nape-2, N-acyl-phosphatidylethanolamine-hydrolyzing phospholipase D 2, Caenorhabditis elegans [Q965X9]

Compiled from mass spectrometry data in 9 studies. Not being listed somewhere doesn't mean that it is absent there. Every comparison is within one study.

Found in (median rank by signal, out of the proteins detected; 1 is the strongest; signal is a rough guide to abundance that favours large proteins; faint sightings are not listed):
whole organism  #2600 of 4300 (2 studies, 2200 to 3000)
whole body  #3200 of 5200 (4 studies, 3100 to 3300)
L4 larva  #4100 of 6000 (1 study)

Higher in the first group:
adult day 10 vs adult day 1, in single whole adult Caenorhabditis elegans worms: quantified only in Day 10 (n=10)
adult day 5 vs adult day 1, in single whole adult Caenorhabditis elegans worms: quantified only in Day 5 (n=11)
UV-B (60 mJ/cm2, 6 h) vs mock treatment, in whole L1 larvae of Caenorhabditis elegans (wild type N2): 1.8× (n=5)
UV-B (60 mJ/cm2, 6 h) vs mock treatment, in whole L1 larvae of Caenorhabditis elegans lin-52(n771) mutants: 2× (n=5)
day 15 vs day 1 of adulthood, wild type, in whole adult C. elegans worms: 7.3× (n=4)
adult day 12 vs adult day 2, both control RNAi, in whole adult Caenorhabditis elegans worms fed E. coli HT115: 1.6× (n=5)

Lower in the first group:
daf-2(e1370) vs wild type, both at day 15 of adulthood, in whole adult C. elegans worms: 2.7× (n=4)